== prfA, Peptide chain release factor 1 in Pseudomonas aeruginosa ==

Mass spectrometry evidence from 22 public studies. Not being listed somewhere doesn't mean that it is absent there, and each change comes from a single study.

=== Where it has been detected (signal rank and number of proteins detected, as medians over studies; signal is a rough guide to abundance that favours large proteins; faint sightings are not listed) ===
intracellular in epithelial cells (Pseudomonas aeruginosa with Homo sapiens)  no. 130 of 4200 (1 study)
cultured cells (Pseudomonas aeruginosa with Pseudomonas phage WCHPA-P1)  no. 650 of 3400 (1 study)
cultured cells (Pseudomonas aeruginosa with Pseudomonas phage phiKZ)  no. 750 of 3000 (2 studies, 580 to 910)
cultured cells  no. 960 of 2700 (18 studies, middle half 880 to 1100)

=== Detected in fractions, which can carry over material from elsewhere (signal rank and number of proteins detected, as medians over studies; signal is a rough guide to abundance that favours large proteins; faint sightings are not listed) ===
cultured cells, extracellular vesicles  no. 96 of 1800 (1 study)
cultured cells, soluble fraction  no. 590 of 2200 (1 study)

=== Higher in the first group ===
nutrient-replete growth vs 48 h nitrogen starvation [Pseudomonas aeruginosa UCBPP-PA14 cells in MOPS minimal medium]: 2.5x (n=4)

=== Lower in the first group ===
carbenicillin (4 h) vs untreated 4 h control [Pseudomonas aeruginosa clinical isolate LESB58 grown in cation-adjusted Mueller-Hinton broth]: 2.1x (n=4)